## Fecal metabolites of healthy adult research cats before antibiotic treatment

Healthy adult domestic shorthair research cats from one colony were fed the same commercial diet. First-morning voided feces were collected over three consecutive days and pooled per cat. The material was lyophilized and profiled by untargeted gas chromatography time-of-flight mass spectrometry. These samples were taken during the baseline week, before the cats received clindamycin and a placebo capsule.

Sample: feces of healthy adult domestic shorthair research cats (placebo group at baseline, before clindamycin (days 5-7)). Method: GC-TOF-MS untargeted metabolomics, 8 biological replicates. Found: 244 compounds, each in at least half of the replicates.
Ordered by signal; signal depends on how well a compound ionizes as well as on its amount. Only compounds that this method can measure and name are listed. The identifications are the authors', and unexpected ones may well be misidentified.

Alanine
Stearic acid
Putrescine
Leucine
Tyramine
Urea
Valine
Isoleucine
Xylose
5-Aminovaleric acid
alpha-Tocopherol
Tyrosine
Tryptophan
Pyroglutamic acid
Cholesterol
beta-Sitosterol
Lactic acid
Glutamic acid
Glucose
Phenylalanine
Fucose
Proline
3-(3-Hydroxyphenyl)propionic acid
Indole-3-lactic acid
Lysine
Serine
Maltose
Palmitic acid
Glycine
4-Hydroxyphenylacetic acid
Threonine
Ribose
Deoxycholic acid
Glycerol
Methionine
N-Methylalanine
Galactose
Succinic acid
Cholic acid
Ethanolamine
Oleic acid
Uracil
3-(4-Hydroxyphenyl)propionic acid
Isopentadecanoic acid
Tocopherol acetate
Piperidone
N-Acetylgalactosamine
Lyxose
Ornithine
Erythritol
Pseudouridine
Pentadecanoic acid
Hypoxanthine
3,4-Dihydroxyhydrocinnamic acid
Ala-Ala
Nicotinic acid
Linoleic acid
4-Hydroxybenzoic acid
Methionine sulfoxide
Mannose
2-Deoxyerythritol
Indole-3-acetic acid
MG 18:1
Adenine
Cellobiose
Taurine
Lyxitol
Creatinine
6-Deoxyglucose
2-Hydroxybutyric acid
Arachidic acid
myo-Inositol
Xanthine
Glyceric acid
Linolenic acid
N-Acetylmannosamine
2-Hydroxyhexanoic acid
Thymine
Histidine
Heptadecanoic acid
Phenylacetic acid
Phosphate
Gamma-tocopherol
Allantoic acid
Behenic acid
Citrulline
MG 16:0
trans-4-Hydroxyproline
1,5-Anhydroglucitol
Glycerol 3-galactoside
3,4-Dihydroxybenzoic acid
Pelargonic acid
Galacturonic acid
Sarcosine
Fructose
Ribitol
N-Acetylaspartic acid
Arachidonic acid
1,2-Anhydro-myo-inositol
Gly-Pro
4-Methyl-5-thiazoleethanol
Guanine
Pyruvic acid
3-Phenyllactic acid
Sorbitol
Hydrocinnamic acid
Ferulic acid
4-Aminobutyric acid
Sinapic acid
Glutamine
Thymidine
Norvaline
Batyl alcohol
Squalene
3-Hydroxybutyric acid
Caffeic acid
Cysteine
N-Acetylputrescine
Glycolic acid
Uridine
Benzoic acid
2-Hydroxyvaleric acid
2-Hydroxyglutaric acid
Parabanic acid
Sphingosine
Phenylethylamine
Xylitol
delta-Tocopherol
Galactinol
Lignoceric acid
2,3-Butanediol
3-Hydroxypropionic acid
Isomaltose
2-Methylglyceric acid
Norleucine
Shikimic acid
UDP-glucuronic acid
Pinitol
N-Acetylhexosamine
Threitol
Diglycerol
Xylulose
Isothreonic acid
2-Ketoisocaproic acid
beta-Alanine
Nonadecanoic acid
4-Hydroxybutyric acid
Deoxyguanosine
3-Hydroxypalmitic acid
Fumaric acid
4-Hydroxyphenyllactic acid
Homoserine
3,6-Anhydrogalactose
Pantothenic acid
Chenodeoxycholic acid
Gentiobiose
Asparagine
Chimyl alcohol
Citric acid
2,4-Diaminobutyric acid
Oleamide
Lactose
Aminomalonic acid
Orotic acid
Vanillic acid
Myristic acid
Glycerol 3-phosphate
Docosahexaenoic acid
Palmitoleic acid
4-Hydroxyhippuric acid
Dihydrocholesterol
Acetophenone
Ribonic acid
Hexitol
2-Deoxytetronic acid
Pipecolic acid
Glucose 1-phosphate
Glucoheptulose
Mannosylglycerate
3-Aminoisobutyric acid
3,4-Dihydroxyphenylacetic acid
Uric acid
Phytosphingosine
Cytosine
2-Pyrrolidinone
Sophorose
Maltotriose
Adipic acid
MG 18:0
2,8-Dihydroxyquinoline
6-Hydroxynicotinic acid
Tyrosol
N-Acetylornithine
Urocanic acid
3-Hydroxy-3-methylglutaric acid
Levoglucosan
2-Oxoglutaric acid
1-Hexadecanol
Octadecanol
Xylonic acid
Threonic acid
Dihydrouracil
Caprylic acid
Gondoic acid
Palatinitol
3-Hydroxyphenylacetic acid
Galactonic acid
Lanosterol
1,3-Propanediol
O-Acetylserine
Hexacosanoic acid
2,3-Dihydroxybutanoic acid
Phosphoethanolamine
Inositol 4-phosphate
N-Acetylglutamic acid
1-Methyladenosine
Adenosine
Malic acid
cis-Sinapic acid
Maltotriitol
Tagatose
3-Aminoglutaric acid
2,5-Dihydroxypyrazine
Ketohexose
Glutaric acid
Erythrose
Inosine
Capric acid
Gluconic acid
beta-Tocopherol
Malonic acid
Daidzein
Pentitol
Sucrose
Maltitol
MG 14:0
Homovanillic acid
Cystine
1-Kestose
Raffinose
Lactamide
Guanosine
Melibiose
Melezitose

Free amino acids such as alanine, leucine, valine and isoleucine rank near the top. They sit alongside putrescine, tyramine and 5-aminovaleric acid, which are amines made when gut bacteria decarboxylate or ferment amino acids. Diet-derived compounds such as alpha-tocopherol and the plant sterol beta-sitosterol are prominent, as is the bacterially produced secondary bile acid deoxycholic acid.